Neurospora crassa nuo-32 (NADH-ubiquinone oxidoreductase 29.9 kDa subunit, mitochondrial)

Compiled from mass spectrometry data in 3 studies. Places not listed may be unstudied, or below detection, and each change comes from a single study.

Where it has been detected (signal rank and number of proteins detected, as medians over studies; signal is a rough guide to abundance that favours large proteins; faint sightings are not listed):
  conidia: no. 610 of 3600 (1 study)
  cultured cells: no. 620 of 3200 (2 studies, 600 to 640)
  mycelium: no. 890 of 3600 (1 study)